Title: Candida albicans NUC2, Nuc2p

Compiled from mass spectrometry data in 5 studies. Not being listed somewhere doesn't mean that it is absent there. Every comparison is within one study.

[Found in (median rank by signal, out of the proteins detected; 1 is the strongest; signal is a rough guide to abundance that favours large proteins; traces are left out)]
* cultured cells	no. 410 of 3600 (3 studies, 280 to 980)
* bone marrow-derived macrophages (Mus musculus with Candida albicans)	no. 2000 of 9300 (1 study)

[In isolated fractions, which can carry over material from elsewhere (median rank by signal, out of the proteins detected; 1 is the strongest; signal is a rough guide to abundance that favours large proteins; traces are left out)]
* cultured cells, mitochondria	no. 47 of 2000 (1 study)